== SPCC23B6.02c – Shuttling pre-60S factor C23B6.02c, Schizosaccharomyces pombe [Q9UUA0] ==

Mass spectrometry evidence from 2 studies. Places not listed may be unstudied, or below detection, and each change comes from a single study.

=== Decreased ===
Schizosaccharomyces pombe whole-cell lysates | phosphate-free medium for 4 h vs before starvation | 2.1×
Schizosaccharomyces pombe whole-cell lysates | phosphate-free medium for 8 h vs before starvation | 4.1×
Schizosaccharomyces pombe whole-cell lysates | phosphate-free medium for 12 h vs before starvation | 4.8×
Schizosaccharomyces pombe whole-cell lysates | phosphate-free medium for 24 h vs before starvation | 6.9×
culture medium of Schizosaccharomyces pombe cells grown in defined synthetic medium for 12 h | phosphate starvation for 12 h vs phosphate-replete medium | 2.8× (n=3)